Xenopus tropicalis Voltage-dependent anion-selective channel protein 1 (vdac1) [A4QNE8]

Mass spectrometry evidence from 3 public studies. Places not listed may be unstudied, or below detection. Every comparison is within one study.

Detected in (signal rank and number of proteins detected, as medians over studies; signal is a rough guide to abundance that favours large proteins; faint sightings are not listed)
  toe tip  rank 210 of 2300 (1 study)
  toe tip with claw  rank 240 of 2100 (1 study)
  back skin  rank 280 of 2100 (1 study)
  embryo  rank 990 of 1900 (1 study)

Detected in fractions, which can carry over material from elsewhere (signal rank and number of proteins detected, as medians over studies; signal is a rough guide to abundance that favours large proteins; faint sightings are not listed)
  skin, stratum corneum  rank 220 of 1200 (1 study)